== Sus scrofa Hook microtubule tethering protein 3 (HOOK3) ==

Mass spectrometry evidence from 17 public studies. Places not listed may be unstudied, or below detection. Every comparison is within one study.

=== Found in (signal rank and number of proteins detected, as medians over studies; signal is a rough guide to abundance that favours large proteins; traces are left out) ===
- fermented sausage (Sus scrofa with Lactococcus lactis) | no. 310 of 1900 (1 study)
- artery | no. 470 of 2100 (1 study)
- endometrium | no. 940 of 5100 (1 study)
- anterior pituitary cells | no. 1100 of 6400 (1 study)
- IPEC-J2 cells | no. 740 of 2000 (1 study)
- caudate nucleus | no. 1400 of 5100 (1 study)
- IPEC-J2 cells (Sus scrofa with Salmonella enterica) | no. 990 of 2100 (1 study)
- pancreatic ductal organoids | no. 2400 of 8300 (1 study)
- skeletal muscle | no. 1800 of 3000 (1 study)
- lung | no. 2500 of 6100 (1 study)
- granulosa cells | no. 2100 of 4300 (1 study)
- lung lower lobe | no. 1900 of 3200 (1 study)
- lung upper lobe | no. 1800 of 2900 (1 study)
- longissimus dorsi muscle | no. 2400 of 5100 (1 study)
- cerebral cortex | no. 2300 of 4600 (1 study)
- heart left ventricle | no. 2300 of 3500 (1 study)
- lung | no. 3000 of 4600 (1 study)
- liver | no. 3600 of 5600 (1 study)
- pancreas | no. 4000 of 6000 (1 study)

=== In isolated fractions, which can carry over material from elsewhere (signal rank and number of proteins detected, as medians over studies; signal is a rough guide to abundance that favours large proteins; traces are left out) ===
- artery, decellularized extracellular matrix | no. 450 of 2400 (1 study)

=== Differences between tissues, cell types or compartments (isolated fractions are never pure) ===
- jejunum vs proximal colon — gastrointestinal mucus of adult pig — 1.5× lower (n=3)